**Protein changes in Toxoplasma gondii tachyzoites with RON13 knocked down**

RON13 is a kinase located in the rhoptry neck that contributes to host cell invasion. Its expression was reduced by replacing its native promoter with a tetracycline-regulated one in the RH ΔKu80 strain, and the whole proteome of extracellular tachyzoites from this knock-down was compared with the parental line. Parasites were grown in human foreskin fibroblasts before purification.

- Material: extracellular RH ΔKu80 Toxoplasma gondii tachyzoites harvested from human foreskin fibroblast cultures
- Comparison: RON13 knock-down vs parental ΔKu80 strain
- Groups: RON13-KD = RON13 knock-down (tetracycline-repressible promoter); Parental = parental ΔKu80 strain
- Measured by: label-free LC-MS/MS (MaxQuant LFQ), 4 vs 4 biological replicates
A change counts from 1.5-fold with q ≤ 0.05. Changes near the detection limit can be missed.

Of 1934 proteins tested, 2 were higher and 8 lower in “RON13-KD” than in “Parental”.

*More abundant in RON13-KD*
G-patch domain-containing protein (TGGT1_233080): 2-fold; Toxoplasma gondii family A protein (TGGT1_278370): 1.7-fold.

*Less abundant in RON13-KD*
SAG-related sequence SRS16B (TGGT1_320190): 7.4-fold; rhoptry kinase family protein ROP39 (TGGT1_262050): 6-fold; Transmembrane protein (TGGT1_320740): 5.4-fold; putative vacuolar proton translocating ATPase subunit A (TGGT1_232830): 4.4-fold; MaoC family domain-containing protein (TGGT1_229140): 1.9-fold; SAG-related sequence SRS19F (TGGT1_301180): 1.8-fold; SAG-related sequence SRS16C (TGGT1_320180): 1.6-fold; microneme protein MIC6 (TGGT1_218520): 1.5-fold.

Several SAG-related surface antigens (SRS16B, SRS16C, SRS19F), the rhoptry kinase ROP39 and the microneme protein MIC6 are lower in the knock-down. The fall in vacuolar ATPase subunit A is unexpected for a housekeeping protein and may reflect the knock-down clone rather than loss of RON13 activity. Surface antigen expression can vary between clonal lines.